Equus caballus RNPS1 (RNA-binding protein with serine-rich domain 1)

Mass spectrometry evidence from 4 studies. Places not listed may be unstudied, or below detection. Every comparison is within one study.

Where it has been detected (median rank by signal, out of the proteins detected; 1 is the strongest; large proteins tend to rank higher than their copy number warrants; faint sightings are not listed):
- articular cartilage  #780 of 3000 (1 study)
- endometrium  #750 of 2000 (1 study)
- superficial digital flexor tendon  #1700 of 4600 (1 study)
- myofibroblasts  #1500 of 3200 (1 study)
- common digital extensor tendon  #1900 of 3800 (1 study)
- deep digital flexor tendon  #2400 of 3900 (1 study)